== ruvbl1 – RuvB-like 1, Danio rerio ==

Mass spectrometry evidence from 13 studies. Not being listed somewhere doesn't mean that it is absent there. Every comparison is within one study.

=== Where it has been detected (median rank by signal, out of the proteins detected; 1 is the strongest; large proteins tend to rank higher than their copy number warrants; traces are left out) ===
• PAC2 cells | rank 270 of 6400 (1 study)
• retina | rank 140 of 1300 (1 study)
• testis | rank 200 of 1100 (1 study)
• sperm | rank 420 of 4700 (1 study)
• embryo | rank 920 of 3800 (3 studies, 600 to 1900)
• brain | rank 440 of 800 (1 study)
• endothelial cells | rank 780 of 2000 (1 study)
• atrium | rank 1400 of 5300 (1 study)
• ventricle | rank 1600 of 5000 (1 study)
• eye | rank 1200 of 2700 (1 study)
• larval trunk | rank 1900 of 5700 (1 study)
• liver | rank 1900 of 5200 (1 study)

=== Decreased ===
• day 28 (late stationary phase) vs day 4 (early exponential phase) [zebrafish PAC2 embryonic cell line cultured cells]: 1.8-fold (n=3)
• day 18 (early stationary phase) vs day 7 (mid-exponential phase) [zebrafish PAC2 embryonic cell line cultured cells]: 1.7-fold (n=3)